# KIF20A Kinesin-like protein KIF20A, Bos taurus [Q29RT6]

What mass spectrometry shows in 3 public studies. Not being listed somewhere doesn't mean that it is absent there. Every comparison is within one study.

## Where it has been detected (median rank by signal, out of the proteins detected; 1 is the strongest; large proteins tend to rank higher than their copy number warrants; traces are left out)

• 4-6 cell embryo — no. 490 of 1600 (1 study)
• myoblasts — no. 1400 of 4800 (1 study)
• blastocyst — no. 910 of 2000 (1 study)
• 8-12 cell embryo — no. 840 of 1600 (1 study)
• embryo — no. 1100 of 1700 (1 study)

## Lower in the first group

• primary bovine myoblast lines derived from skeletal muscle and expanded in culture | conventional differentiation medium vs undifferentiated myoblasts in myoblast medium | 1.4-fold (n=2)